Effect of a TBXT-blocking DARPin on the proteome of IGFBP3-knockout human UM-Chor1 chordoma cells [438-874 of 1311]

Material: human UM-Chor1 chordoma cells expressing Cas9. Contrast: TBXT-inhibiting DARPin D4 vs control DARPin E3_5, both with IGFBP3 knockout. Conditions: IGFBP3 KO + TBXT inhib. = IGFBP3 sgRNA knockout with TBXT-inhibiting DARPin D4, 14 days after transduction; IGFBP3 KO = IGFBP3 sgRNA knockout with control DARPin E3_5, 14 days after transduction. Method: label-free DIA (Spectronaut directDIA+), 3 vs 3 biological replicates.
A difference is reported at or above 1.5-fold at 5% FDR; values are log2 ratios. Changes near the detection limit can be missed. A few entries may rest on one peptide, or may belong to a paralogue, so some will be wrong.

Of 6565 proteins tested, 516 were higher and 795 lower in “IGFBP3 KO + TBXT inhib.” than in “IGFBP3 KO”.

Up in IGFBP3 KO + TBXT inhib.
gene	name	log2_fold_change	consistent_replicates
UQCC5	Ubiquinol-cytochrome c reductase complex assembly factor 5	+0.9	3/3
ASPH	Aspartyl/asparaginyl beta-hydroxylase	+0.9	3/3
MGAT4B	Alpha-1,3-mannosyl-glycoprotein 4-beta-N-acetylglucosaminyltransferase B	+0.9	3/3
ZSWIM6	Zinc finger SWIM domain-containing protein 6	+0.9	3/3
TMEM115	Transmembrane protein 115	+0.9	3/3
NPM1	Nucleophosmin	+0.9	3/3
CCNYL1	Cyclin-Y-like protein 1	+0.9	3/3
ACSL4	Long-chain-fatty-acid--CoA ligase 4	+0.9	3/3
LIPT1	Lipoyl amidotransferase LIPT1, mitochondrial	+0.9	3/3
MCAT	Malonyl-CoA-acyl carrier protein transacylase, mitochondrial	+0.9	3/3
CST3	Cystatin-C	+0.9	3/3
PLPPR2	Phospholipid phosphatase-related protein type 2	+0.9	3/3
ADO	2-aminoethanethiol dioxygenase	+0.9	3/3
TPT1	Translationally-controlled tumor protein	+0.9	3/3
YPEL5	Protein yippee-like 5	+0.9	3/3
XPNPEP3	Xaa-Pro aminopeptidase 3	+0.8	3/3
PLCB4	1-phosphatidylinositol 4,5-bisphosphate phosphodiesterase beta-4	+0.8	3/3
ZFTRAF1	Zinc finger TRAF-type-containing protein 1	+0.8	3/3
ALDH3A2	Aldehyde dehydrogenase family 3 member A2	+0.8	3/3
ANKRD29	Ankyrin repeat domain-containing protein 29	+0.8	3/3
RRP8	Ribosomal RNA-processing protein 8	+0.8	3/3
HEBP2	Heme-binding protein 2	+0.8	3/3
DDX31	ATP-dependent DNA helicase DDX31	+0.8	3/3
KYNU	Kynureninase	+0.8	3/3
NOP53	Ribosome biogenesis protein NOP53	+0.8	3/3
RMND1	Required for meiotic nuclear division protein 1 homolog	+0.8	3/3
E2F3	Transcription factor E2F3	+0.8	3/3
LGALS3BP	Galectin-3-binding protein	+0.8	3/3
ETNK1	Ethanolamine kinase 1	+0.8	3/3
RNF10	E3 ubiquitin-protein ligase RNF10	+0.8	3/3
SRPK1	SRSF protein kinase 1	+0.8	3/3
TNC	Tenascin	+0.8	3/3
NOP9	Nucleolar protein 9	+0.8	3/3
NOL12	Nucleolar protein 12	+0.8	3/3
NOP16	Nucleolar protein 16	+0.8	3/3
IGF2BP2	Insulin-like growth factor 2 mRNA-binding protein 2	+0.8	3/3
PVR	Poliovirus receptor	+0.8	3/3
CPNE7	Copine-7	+0.8	3/3
SYNJ2BP	Synaptojanin-2-binding protein	+0.8	3/3
FIS1	Mitochondrial fission 1 protein	+0.8	3/3
NIFK	MKI67 FHA domain-interacting nucleolar phosphoprotein	+0.8	3/3
VIM	Vimentin	+0.8	3/3
SLC25A12	Electrogenic aspartate/glutamate antiporter SLC25A12, mitochondrial	+0.8	3/3
SNX21	Sorting nexin-21	+0.8	3/3
ITM2B	Integral membrane protein 2B	+0.8	3/3
WARS2	Tryptophan--tRNA ligase, mitochondrial	+0.8	3/3
GPC1	Glypican-1	+0.8	3/3
TIMM13	Mitochondrial import inner membrane translocase subunit Tim13	+0.8	3/3
RRP1	Ribosomal RNA processing protein 1 homolog A	+0.8	3/3
TMEM181	Transmembrane protein 181	+0.8	3/3
DIMT1	Dimethyladenosine transferase	+0.8	3/3
HEATR1	HEAT repeat-containing protein 1	+0.8	3/3
HSPD1	60 kDa heat shock protein, mitochondrial	+0.8	3/3
CARS2	Probable cysteine--tRNA ligase, mitochondrial	+0.8	3/3
STK17A	Serine/threonine-protein kinase 17A	+0.8	3/3
HEATR3	HEAT repeat-containing protein 3	+0.8	3/3
CCNDBP1	Cyclin-D1-binding protein 1	+0.8	3/3
TCF25	Ribosome quality control complex subunit TCF25	+0.8	3/3
RND3	Rho-related GTP-binding protein RhoE	+0.8	3/3
SCARB1	Scavenger receptor class B member 1	+0.8	3/3
TMEM161B	Transmembrane protein 161B	+0.8	3/3
YBEY	Endoribonuclease YbeY	+0.8	3/3
PSAP	Prosaposin	+0.8	3/3
DDX55	ATP-dependent RNA helicase DDX55	+0.8	3/3
TRIP11	Thyroid receptor-interacting protein 11	+0.8	3/3
PTRH2	Peptidyl-tRNA hydrolase 2, mitochondrial	+0.8	3/3
FN1	Fibronectin	+0.8	3/3
OAT	Ornithine aminotransferase, mitochondrial	+0.8	3/3
DBN1	Drebrin	+0.8	3/3
NOA1	Nitric oxide-associated protein 1	+0.8	3/3
GDPD1	Lysophospholipase D GDPD1	+0.8	3/3
EEA1	Early endosome antigen 1	+0.8	3/3
CCDC137	Coiled-coil domain-containing protein 137	+0.8	3/3
BNIP1	Vesicle transport protein SEC20	+0.8	3/3
PI4K2A	Phosphatidylinositol 4-kinase type 2-alpha	+0.8	3/3
TWNK	Twinkle mtDNA helicase	+0.8	3/3
C6orf136	Uncharacterized protein C6orf136	+0.8	3/3
ANKLE2	Ankyrin repeat and LEM domain-containing protein 2	+0.8	3/3
GYS1	Glycogen [starch] synthase, muscle	+0.8	3/3
SLC48A1	Heme transporter HRG1	+0.8	3/3
EXD2	Exonuclease 3'-5' domain-containing protein 2	+0.8	3/3
SHISA2	Protein shisa-2 homolog	+0.8	3/3
MCUB	Calcium uniporter regulatory subunit MCUb, mitochondrial	+0.8	3/3
WDR75	WD repeat-containing protein 75	+0.8	3/3
TUBB3	Tubulin beta-3 chain	+0.8	3/3
TGOLN2	Trans-Golgi network integral membrane protein 2	+0.8	3/3
RBM34	RNA-binding protein 34	+0.8	3/3
SEC22B	Vesicle-trafficking protein SEC22b	+0.8	3/3
RRP15	RRP15-like protein	+0.8	3/3
TOR1B	Torsin-1B	+0.8	3/3
SLC20A1	Sodium-dependent phosphate transporter 1	+0.8	3/3
FMC1	Protein FMC1 homolog	+0.8	3/3
TMEM30A	Cell cycle control protein 50A	+0.8	3/3
FAM210B	Protein FAM210B, mitochondrial	+0.8	3/3
RBM15B	Putative RNA-binding protein 15B	+0.8	3/3
SRFBP1	Serum response factor-binding protein 1	+0.8	3/3
TMEM223	Transmembrane protein 223	+0.8	3/3
C3P1	Putative protein C3P1	+0.8	2/2
MYT1	Myelin transcription factor 1	+0.8	2/2
TGFBI	Transforming growth factor-beta-induced protein ig-h3	+0.7	3/3
DDX56	Probable ATP-dependent RNA helicase DDX56	+0.7	3/3
HSPA9	Stress-70 protein, mitochondrial	+0.7	3/3
TRAP1	Heat shock protein 75 kDa, mitochondrial	+0.7	3/3
TMEM248	Transmembrane protein 248	+0.7	3/3
ADA	Adenosine deaminase	+0.7	3/3
IDH3A	Isocitrate dehydrogenase [NAD] subunit alpha, mitochondrial	+0.7	3/3
EEF1B2	Elongation factor 1-beta	+0.7	3/3
TPM4	Tropomyosin alpha-4 chain	+0.7	3/3
ABCC1	Multidrug resistance-associated protein 1	+0.7	3/3
MAIP1	m-AAA protease-interacting protein 1, mitochondrial	+0.7	3/3
CEBPZ	CCAAT/enhancer-binding protein zeta	+0.7	3/3
HDAC9	Histone deacetylase 9	+0.7	2/2
MIA3	Transport and Golgi organization protein 1 homolog	+0.7	3/3
PGRMC1	Membrane-associated progesterone receptor component 1	+0.7	3/3
CERCAM	Inactive glycosyltransferase 25 family member 3	+0.7	3/3
C6orf89	Bombesin receptor-activated protein C6orf89	+0.7	3/3
GDAP1	Ganglioside-induced differentiation-associated protein 1	+0.7	3/3
NUP62	Nuclear pore glycoprotein p62	+0.7	3/3
CPM	Carboxypeptidase M	+0.7	3/3
SMIM12	Small integral membrane protein 12	+0.7	3/3
FAM177A1	Protein FAM177A1	+0.7	3/3
REXO4	RNA exonuclease 4	+0.7	3/3
PSEN1	Presenilin-1	+0.7	3/3
IL6ST	Interleukin-6 receptor subunit beta	+0.7	3/3
PLEKHF1	Pleckstrin homology domain-containing family F member 1	+0.7	3/3
ZDHHC17	Palmitoyltransferase ZDHHC17	+0.7	3/3
C1orf43	Protein C1orf43	+0.7	3/3
EPB41L1	Band 4.1-like protein 1	+0.7	3/3
AUH	Methylglutaconyl-CoA hydratase, mitochondrial	+0.7	3/3
PAK1IP1	p21-activated protein kinase-interacting protein 1	+0.7	3/3
DLST	Dihydrolipoyllysine-residue succinyltransferase component of 2-oxoglutarate dehydrogenase complex, mitochondrial	+0.7	3/3
SYNM	Synemin	+0.7	3/3
ACSL1	Long-chain-fatty-acid--CoA ligase 1	+0.7	3/3
COX20	Cytochrome c oxidase assembly protein COX20, mitochondrial	+0.7	3/3
KGD4	Alpha-ketoglutarate dehydrogenase component 4	+0.7	3/3
TBC1D10A	TBC1 domain family member 10A	+0.7	3/3
TRIM58	E3 ubiquitin-protein ligase TRIM58	+0.7	3/3
BACE2	Beta-secretase 2	+0.7	3/3
ERGIC3	Endoplasmic reticulum-Golgi intermediate compartment protein 3	+0.7	3/3
UBE2G2	Ubiquitin-conjugating enzyme E2 G2	+0.7	3/3
TMEM33	Transmembrane protein 33	+0.7	3/3
SH3TC2	SH3 domain and tetratricopeptide repeat-containing protein 2	+0.7	3/3
BCAT2	Branched-chain-amino-acid aminotransferase, mitochondrial	+0.7	3/3
ABHD10	Palmitoyl-protein thioesterase ABHD10, mitochondrial	+0.7	3/3
RCN2	Reticulocalbin-2	+0.7	3/3
POLK	DNA polymerase kappa	+0.7	3/3
DHODH	Dihydroorotate dehydrogenase (quinone), mitochondrial	+0.7	3/3
NFS1	Cysteine desulfurase	+0.7	3/3
PRKAR2B	cAMP-dependent protein kinase type II-beta regulatory subunit	+0.7	3/3
UCK2	Uridine-cytidine kinase 2	+0.7	3/3
LAMTOR4	Ragulator complex protein LAMTOR4	+0.7	3/3
DDX10	Probable ATP-dependent RNA helicase DDX10	+0.7	3/3
NEPRO	Nucleolus and neural progenitor protein	+0.7	3/3
PTRH1	Peptidyl-tRNA hydrolase	+0.7	3/3
GTPBP4	GTP-binding protein 4	+0.7	3/3
PAM16	Mitochondrial import inner membrane translocase subunit TIM16	+0.7	3/3
DIRAS1	GTP-binding protein Di-Ras1	+0.7	3/3
LRIT3	Leucine-rich repeat, immunoglobulin-like domain and transmembrane domain-containing protein 3	+0.7	3/3
ATP5F1B	ATP synthase F(1) complex subunit beta, mitochondrial	+0.7	3/3
GNAI3	Guanine nucleotide-binding protein G(i) subunit alpha-3	+0.7	3/3
SLC6A6	Sodium- and chloride-dependent taurine transporter	+0.7	3/3
ARFIP2	Arfaptin-2	+0.7	3/3
SRP14	Signal recognition particle 14 kDa protein	+0.7	3/3
SELENOF	Selenoprotein F	+0.7	3/3
L1CAM	Neural cell adhesion molecule L1	+0.7	3/3
FAHD1	Oxaloacetate tautomerase FAHD1, mitochondrial	+0.7	3/3
GPAT3	Glycerol-3-phosphate acyltransferase 3	+0.7	3/3
CACTIN	Splicing factor Cactin	+0.7	3/3
GSTO1	Glutathione S-transferase omega-1	+0.7	3/3
ATP5PD	ATP synthase peripheral stalk subunit d, mitochondrial	+0.7	3/3
POLR2L	DNA-directed RNA polymerases I, II, and III subunit RPABC5	+0.7	3/3
FBXO38	F-box only protein 38	+0.7	3/3
B3GAT3	Galactosylgalactosylxylosylprotein 3-beta-glucuronosyltransferase 3	+0.7	3/3
OGFRL1	Opioid growth factor receptor-like protein 1	+0.7	3/3
NSA2	Ribosome biogenesis protein NSA2 homolog	+0.7	3/3
MYL6	Myosin light polypeptide 6	+0.7	3/3
NOSIP	Nitric oxide synthase-interacting protein	+0.7	3/3
SSH1	Protein phosphatase Slingshot homolog 1	+0.7	3/3
MYBBP1A	Myb-binding protein 1A	+0.7	3/3
MRTO4	mRNA turnover protein 4 homolog	+0.7	3/3
RTN4	Reticulon-4	+0.7	3/3
DNAJB9	DnaJ homolog subfamily B member 9	+0.7	3/3
NOC2L	Nucleolar complex protein 2 homolog	+0.7	3/3
RRS1	Ribosome biogenesis regulatory protein homolog	+0.7	3/3
AK2	Adenylate kinase 2, mitochondrial	+0.7	3/3
MRPL12	Large ribosomal subunit protein bL12m	+0.7	3/3
TMEM126A	Transmembrane protein 126A	+0.7	3/3
S100A6	Protein S100-A6	+0.7	3/3
HMOX2	Heme oxygenase 2	+0.7	3/3
TRIM41	E3 ubiquitin-protein ligase TRIM41	+0.7	3/3
RPF1	Ribosome production factor 1	+0.7	3/3
LARP6	La-related protein 6	+0.7	3/3
TOMM70	Mitochondrial import receptor subunit TOM70	+0.7	3/3
LYPLAL1	Lysophospholipase-like protein 1	+0.7	3/3
PPM1G	Protein phosphatase 1G	+0.7	3/3
PTPMT1	Phosphatidylglycerophosphatase and protein-tyrosine phosphatase 1	+0.7	3/3
POLRMT	DNA-directed RNA polymerase, mitochondrial	+0.7	3/3
ITM2C	Integral membrane protein 2C	+0.7	3/3
IMUP	Immortalization up-regulated protein	+0.7	3/3
AFG3L2	Mitochondrial inner membrane m-AAA protease component AFG3L2	+0.6	3/3
RASA1	Ras GTPase-activating protein 1	+0.6	3/3
HMGA1	High mobility group protein HMG-I/HMG-Y	+0.6	3/3
ACAT1	Acetyl-CoA acetyltransferase, mitochondrial	+0.6	3/3
CFL2	Cofilin-2	+0.6	3/3
NUCB1	Nucleobindin-1	+0.6	3/3
LRPPRC	Leucine-rich PPR motif-containing protein, mitochondrial	+0.6	3/3
NSDHL	Sterol-4-alpha-carboxylate 3-dehydrogenase, decarboxylating	+0.6	3/3
C1GALT1	Glycoprotein-N-acetylgalactosamine 3-beta-galactosyltransferase 1	+0.6	3/3
LYRM7	Complex III assembly factor LYRM7	+0.6	3/3
LETM1	Mitochondrial proton/calcium exchanger protein	+0.6	3/3
CLPX	ATP-dependent clpX-like chaperone, mitochondrial	+0.6	3/3
PDHX	Pyruvate dehydrogenase protein X component, mitochondrial	+0.6	3/3
DDX27	Probable ATP-dependent RNA helicase DDX27	+0.6	3/3
UBIAD1	UbiA prenyltransferase domain-containing protein 1	+0.6	3/3
OPA3	Optic atrophy 3 protein	+0.6	3/3
FAR1	Fatty acyl-CoA reductase 1	+0.6	3/3
DNTTIP1	Deoxynucleotidyltransferase terminal-interacting protein 1	+0.6	3/3
TIMM17B	Mitochondrial import inner membrane translocase subunit Tim17-B	+0.6	3/3

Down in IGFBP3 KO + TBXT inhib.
gene_name	protein_name	log2_fold_change	consistent_replicates
SENP8	Sentrin-specific protease 8	-1.3	3/3
TRMT2B	tRNA (uracil-5-)-methyltransferase homolog B	-1.3	3/3
LGALS3	Galectin-3	-1.3	3/3
IFITM3	Interferon-induced transmembrane protein 3	-1.3	3/3
CSRP1	Cysteine and glycine-rich protein 1	-1.2	3/3
C1orf198	Uncharacterized protein C1orf198	-1.2	3/3
ATP9A	Probable phospholipid-transporting ATPase IIA	-1.2	3/3
SHMT1	Serine hydroxymethyltransferase, cytosolic	-1.2	3/3
DCLK2	Serine/threonine-protein kinase DCLK2	-1.2	3/3
UHRF1	E3 ubiquitin-protein ligase UHRF1	-1.2	3/3
MYO10	Unconventional myosin-X	-1.2	3/3
CDK18	Cyclin-dependent kinase 18	-1.2	3/3
RIGI	Antiviral innate immune response receptor RIG-I	-1.2	3/3
NUDT4	Diphosphoinositol polyphosphate phosphohydrolase 2	-1.2	3/3
TRIM22	E3 ubiquitin-protein ligase TRIM22	-1.2	3/3
TYMS	Thymidylate synthase	-1.2	3/3
PTBP2	Polypyrimidine tract-binding protein 2	-1.2	3/3
CCDC43	Coiled-coil domain-containing protein 43	-1.2	3/3
CYP2U1	Cytochrome P450 2U1	-1.2	3/3
SHROOM4	Protein Shroom4	-1.2	3/3
MCM2	DNA replication licensing factor MCM2	-1.2	3/3
MCM5	DNA replication licensing factor MCM5	-1.2	3/3
POGLUT2	Protein O-glucosyltransferase 2	-1.2	3/3
NHSL1	NHS-like protein 1	-1.2	3/3
CBX5	Chromobox protein homolog 5	-1.2	3/3
CDC20	Cell division cycle protein 20 homolog	-1.2	2/2
EEPD1	Endonuclease/exonuclease/phosphatase family domain-containing protein 1	-1.2	2/2
TANC1	Protein TANC1	-1.2	3/3
KIF1A	Kinesin-like protein KIF1A	-1.2	3/3
MCM4	DNA replication licensing factor MCM4	-1.2	3/3
SAV1	Protein salvador homolog 1	-1.2	3/3
NEK7	Serine/threonine-protein kinase Nek7	-1.2	3/3
SLBP	Histone RNA hairpin-binding protein	-1.2	3/3
IFIT3	Interferon-induced protein with tetratricopeptide repeats 3	-1.2	3/3
PCNA	Proliferating cell nuclear antigen	-1.2	3/3
NCAPG	Condensin complex subunit 3	-1.2	3/3
TCAF2	TRPM8 channel-associated factor 2	-1.2	3/3
MCM7	DNA replication licensing factor MCM7	-1.2	3/3
DXO	Decapping and exoribonuclease protein	-1.2	3/3
AP3B2	AP-3 complex subunit beta-2	-1.2	3/3
IFI44	Interferon-induced protein 44	-1.2	3/3
SLC20A2	Sodium-dependent phosphate transporter 2	-1.2	3/3
CARMIL1	F-actin-uncapping protein LRRC16A	-1.2	3/3
POLD3	DNA polymerase delta subunit 3	-1.2	3/3
DENND3	DENN domain-containing protein 3	-1.2	3/3
GSTM3	Glutathione S-transferase Mu 3	-1.2	3/3
PPL	Periplakin	-1.2	3/3
RASSF2	Ras association domain-containing protein 2	-1.2	3/3
DDX19B	ATP-dependent RNA helicase DDX19B	-1.2	3/3
DHFR	Dihydrofolate reductase	-1.2	3/3
ATP13A2	Polyamine-transporting ATPase 13A2	-1.2	3/3
DPAGT1	UDP-N-acetylglucosamine--dolichyl-phosphate N-acetylglucosaminephosphotransferase	-1.2	3/3
H1-2	Histone H1.2	-1.2	3/3
SLC9A6	Sodium/hydrogen exchanger 6	-1.2	3/3
PDLIM4	PDZ and LIM domain protein 4	-1.1	3/3
CAMK1D	Calcium/calmodulin-dependent protein kinase type 1D	-1.1	3/3
NT5DC1	5'-nucleotidase domain-containing protein 1	-1.1	3/3
ALDH1L1	Cytosolic 10-formyltetrahydrofolate dehydrogenase	-1.1	3/3
MT-ND4	NADH-ubiquinone oxidoreductase chain 4	-1.1	3/3
MANBA	Beta-mannosidase	-1.1	2/2
BCAM	Basal cell adhesion molecule	-1.1	3/3
RHOBTB3	Rho-related BTB domain-containing protein 3	-1.1	3/3
RNF114	E3 ubiquitin-protein ligase RNF114	-1.1	3/3
MCM6	DNA replication licensing factor MCM6	-1.1	3/3
TEX2	Testis-expressed protein 2	-1.1	3/3
PDLIM1	PDZ and LIM domain protein 1	-1.1	3/3
S100A1	Protein S100-A1	-1.1	3/3
ABCG2	Broad substrate specificity ATP-binding cassette transporter ABCG2	-1.1	3/3
TM4SF1	Transmembrane 4 L6 family member 1	-1.1	3/3
ARHGEF1	Rho guanine nucleotide exchange factor 1	-1.1	3/3
MCM3	DNA replication licensing factor MCM3	-1.1	3/3
MACROD1	ADP-ribose glycohydrolase MACROD1	-1.1	3/3
POLD1	DNA polymerase delta catalytic subunit	-1.1	3/3
RNF130	E3 ubiquitin-protein ligase RNF130	-1.1	3/3
ALDH1L2	Mitochondrial 10-formyltetrahydrofolate dehydrogenase	-1.1	3/3
FSCN1	Fascin	-1.1	3/3
P4HA1	Prolyl 4-hydroxylase subunit alpha-1	-1.1	3/3
PARP9	Protein mono-ADP-ribosyltransferase PARP9	-1.1	3/3
RBMS2	RNA-binding motif, single-stranded-interacting protein 2	-1.1	3/3
STAT1	Signal transducer and activator of transcription 1-alpha/beta	-1.1	3/3
NGEF	Ephexin-1	-1.1	3/3
GTF2A2	Transcription initiation factor IIA subunit 2	-1.1	3/3
COX6B1	Cytochrome c oxidase subunit 6B1	-1.1	3/3
GALM	Galactose mutarotase	-1.1	3/3
TEAD1	Transcriptional enhancer factor TEF-1	-1.1	3/3
ALCAM	CD166 antigen	-1.1	3/3
GALNT3	Polypeptide N-acetylgalactosaminyltransferase 3	-1.1	3/3
RRM1	Ribonucleoside-diphosphate reductase large subunit	-1.1	3/3
NCAPG2	Condensin-2 complex subunit G2	-1.1	3/3
NCAPH	Condensin complex subunit 2	-1.1	3/3
APPL2	DCC-interacting protein 13-beta	-1.1	3/3
SLC27A3	Long-chain fatty acid transport protein 3	-1.1	3/3
ABAT	4-aminobutyrate aminotransferase, mitochondrial	-1.1	3/3
TP53I3	Quinone oxidoreductase PIG3	-1.1	3/3
LIMCH1	LIM and calponin homology domains-containing protein 1	-1.1	3/3
OARD1	ADP-ribose glycohydrolase OARD1	-1.1	2/2
CAP2	Adenylyl cyclase-associated protein 2	-1.1	3/3
CYB561D2	Transmembrane reductase CYB561D2	-1.1	3/3
F11R	Junctional adhesion molecule A	-1.1	2/2
SAMD9	Sterile alpha motif domain-containing protein 9	-1.1	3/3
KNTC1	Kinetochore-associated protein 1	-1.1	3/3
CD70	CD70 antigen	-1.1	3/3
PDE5A	cGMP-specific 3',5'-cyclic phosphodiesterase	-1.1	3/3
ISG20	Interferon-stimulated gene 20 kDa protein	-1.1	3/3
TPD52L1	Tumor protein D53	-1.1	3/3
HAUS3	HAUS augmin-like complex subunit 3	-1.1	3/3
PPP1R3D	Protein phosphatase 1 regulatory subunit 3D	-1.1	3/3
STAT3	Signal transducer and activator of transcription 3	-1.1	3/3
MAFF	Transcription factor MafF	-1.1	3/3
TRIP13	Pachytene checkpoint protein 2 homolog	-1.1	3/3
SVIL	Supervillin	-1.1	3/3
SAMHD1	Deoxynucleoside triphosphate triphosphohydrolase SAMHD1	-1.1	3/3
LAP3	Cytosol aminopeptidase	-1.0	3/3
HSPA1A/HSPA1B	Heat shock 70 kDa protein 1A	-1.0	3/3
KIAA1217	Sickle tail protein homolog	-1.0	3/3
FEN1	Flap endonuclease 1	-1.0	3/3
H1-10	Histone H1.10	-1.0	3/3
CHAF1B	Chromatin assembly factor 1 subunit B	-1.0	3/3
DPYSL2	Dihydropyrimidinase-related protein 2	-1.0	3/3
SEPTIN5	Septin-5	-1.0	3/3
ISYNA1	Inositol-3-phosphate synthase 1	-1.0	3/3
GFAP	Glial fibrillary acidic protein	-1.0	3/3
ZBED1	E3 SUMO-protein ligase ZBED1	-1.0	3/3
NCAPD2	Condensin complex subunit 1	-1.0	3/3
CCDC141	Coiled-coil domain-containing protein 141	-1.0	3/3
ERCC6L	DNA excision repair protein ERCC-6-like	-1.0	3/3
RHOB	Rho-related GTP-binding protein RhoB	-1.0	3/3
MTSS2	Protein MTSS 2	-1.0	3/3
PPP1R12B	Protein phosphatase 1 regulatory subunit 12B	-1.0	3/3
SORBS3	Vinexin	-1.0	3/3
FIGNL1	Fidgetin-like protein 1	-1.0	3/3
KCNAB2	Voltage-gated potassium channel subunit beta-2	-1.0	3/3
VRK1	Serine/threonine-protein kinase VRK1	-1.0	3/3
CNP	2',3'-cyclic-nucleotide 3'-phosphodiesterase	-1.0	3/3
TOR3A	Torsin-3A	-1.0	3/3
KDELR2	ER lumen protein-retaining receptor 2	-1.0	3/3
NCAPD3	Condensin-2 complex subunit D3	-1.0	3/3
TMEM9	Proton-transporting V-type ATPase complex assembly regulator TMEM9	-1.0	3/3
BST2	Bone marrow stromal antigen 2	-1.0	3/3
RPL37A	Large ribosomal subunit protein eL43	-1.0	3/3
CTDSPL2	CTD small phosphatase-like protein 2	-1.0	3/3
WNK3	Serine/threonine-protein kinase WNK3	-1.0	2/2
RGS3	Regulator of G-protein signaling 3	-1.0	3/3
FBXL12	F-box/LRR-repeat protein 12	-1.0	3/3
TES	Testin	-1.0	3/3
DAPK2	Death-associated protein kinase 2	-1.0	3/3
MT-CO3	Cytochrome c oxidase subunit 3	-1.0	3/3
NUDT4B	Diphosphoinositol polyphosphate phosphohydrolase NUDT4B	-1.0	3/3
DNAJB5	DnaJ homolog subfamily B member 5	-1.0	3/3
RAB43	Ras-related protein Rab-43	-1.0	3/3
PLCD1	1-phosphatidylinositol 4,5-bisphosphate phosphodiesterase delta-1	-1.0	3/3
DNMT1	DNA (cytosine-5)-methyltransferase 1	-1.0	3/3
DDB2	DNA damage-binding protein 2	-1.0	3/3
MAN2B1	Lysosomal alpha-mannosidase	-1.0	3/3
LHPP	Phospholysine phosphohistidine inorganic pyrophosphate phosphatase	-1.0	3/3
RNF17	RING finger protein 17	-1.0	3/3
NDOR1	NADPH-dependent diflavin oxidoreductase 1	-1.0	2/2
MAD2L1BP	MAD2L1-binding protein	-1.0	3/3
NCK2	Cytoplasmic protein NCK2	-1.0	3/3
COPZ2	Coatomer subunit zeta-2	-1.0	3/3
NOCT	Nocturnin	-1.0	3/3
FBXW8	F-box/WD repeat-containing protein 8	-1.0	3/3
PPIC	Peptidyl-prolyl cis-trans isomerase C	-1.0	3/3
PASK	PAS domain-containing serine/threonine-protein kinase	-1.0	3/3
BDH2	Dehydrogenase/reductase SDR family member 6	-1.0	3/3
SMC4	Structural maintenance of chromosomes protein 4	-1.0	3/3
RCOR1	REST corepressor 1	-1.0	2/2
TMPO	Lamina-associated polypeptide 2, isoform alpha	-1.0	3/3
PLSCR4	Phospholipid scramblase 4	-1.0	3/3
ARHGAP32	Rho GTPase-activating protein 32	-1.0	3/3
ATP8A1	Phospholipid-transporting ATPase IA	-1.0	2/2
ALDH3B1	Aldehyde dehydrogenase family 3 member B1	-1.0	3/3
ABCB1	ATP-dependent translocase ABCB1	-1.0	3/3
CAV1	Caveolin-1	-1.0	3/3
SLC44A2	Choline transporter-like protein 2	-1.0	3/3
ITSN1	Intersectin-1	-1.0	3/3
SLC11A2	Natural resistance-associated macrophage protein 2	-1.0	3/3
PCDH1	Protocadherin-1	-1.0	2/2
DLG3	Disks large homolog 3	-1.0	3/3
DTX3L	E3 ubiquitin-protein ligase DTX3L	-1.0	3/3
AFAP1L1	Actin filament-associated protein 1-like 1	-0.9	3/3
MAP3K4	Mitogen-activated protein kinase kinase kinase 4	-0.9	3/3
BNIP3	BCL2/adenovirus E1B 19 kDa protein-interacting protein 3	-0.9	3/3
WWP2	NEDD4-like E3 ubiquitin-protein ligase WWP2	-0.9	3/3
IL13RA1	Interleukin-13 receptor subunit alpha-1	-0.9	3/3
LDHA	L-lactate dehydrogenase A chain	-0.9	3/3
DGKQ	Diacylglycerol kinase theta	-0.9	3/3
PHIP	PH-interacting protein	-0.9	3/3
TKFC	Triokinase/FMN cyclase	-0.9	3/3
LSR	Lipolysis-stimulated lipoprotein receptor	-0.9	3/3
UBE2T	Ubiquitin-conjugating enzyme E2 T	-0.9	3/3
BNIP2	BCL2/adenovirus E1B 19 kDa protein-interacting protein 2	-0.9	3/3
LMNB2	Lamin-B2	-0.9	3/3
TREX1	Three-prime repair exonuclease 1	-0.9	3/3
RPL22L1	Ribosomal protein eL22-like	-0.9	3/3
IFIH1	Interferon-induced helicase C domain-containing protein 1	-0.9	3/3
DYNLT1	Dynein light chain Tctex-type 1	-0.9	3/3
HELZ2	3'-5' exoribonuclease HELZ2	-0.9	3/3
SMC2	Structural maintenance of chromosomes protein 2	-0.9	3/3
GNG5	Guanine nucleotide-binding protein G(I)/G(S)/G(O) subunit gamma-5	-0.9	3/3
CNPY3	Protein canopy homolog 3	-0.9	3/3
PDXK	Pyridoxal kinase	-0.9	3/3
MCC	Colorectal mutant cancer protein	-0.9	3/3
CASP2	Caspase-2	-0.9	3/3
GRK2	Beta-adrenergic receptor kinase 1	-0.9	3/3
TCEA3	Transcription elongation factor A protein 3	-0.9	3/3
CAVIN2	Caveolae-associated protein 2	-0.9	3/3
SIPA1L3	Signal-induced proliferation-associated 1-like protein 3	-0.9	3/3
NEDD1	Protein NEDD1	-0.9	3/3
TMEM9B	Transmembrane protein 9B	-0.9	3/3
MAPK12	Mitogen-activated protein kinase 12	-0.9	3/3
P4HA2	Prolyl 4-hydroxylase subunit alpha-2	-0.9	3/3
HELLS	Lymphoid-specific helicase	-0.9	3/3
ADARB1	Double-stranded RNA-specific editase 1	-0.9	2/2
CARHSP1	Calcium-regulated heat-stable protein 1	-0.9	3/3
KALRN	Kalirin	-0.9	3/3
ZC3H7A	Zinc finger CCCH domain-containing protein 7A	-0.9	3/3
IRF9	Interferon regulatory factor 9	-0.9	3/3
SLC2A1	Solute carrier family 2, facilitated glucose transporter member 1	-0.9	3/3